# Poly(U)-binding-splicing factor PUF60 (PUF60) in Felis catus [A0ABI7VSR7]

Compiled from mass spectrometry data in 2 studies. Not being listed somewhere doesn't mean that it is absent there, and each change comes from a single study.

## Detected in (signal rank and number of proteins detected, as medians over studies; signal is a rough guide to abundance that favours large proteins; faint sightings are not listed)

- oocytes	#1100 of 3200 (1 study)
- renal medulla	#1300 of 2400 (1 study)
- renal cortex	#1300 of 2600 (1 study)